== Peroxisomal carnitine O-octanoyltransferase (crot), Danio rerio [Q503F8] ==

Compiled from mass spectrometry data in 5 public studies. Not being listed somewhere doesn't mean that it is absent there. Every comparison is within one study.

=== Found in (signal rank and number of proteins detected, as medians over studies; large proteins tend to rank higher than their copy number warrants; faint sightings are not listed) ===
- liver  rank 1400 of 5200 (1 study)
- ventricle  rank 2500 of 5000 (1 study)
- atrium  rank 3100 of 5300 (1 study)
- PAC2 cells  rank 4000 of 6400 (1 study)
- larval trunk  rank 3800 of 5700 (1 study)
- larva  rank 4200 of 6000 (1 study)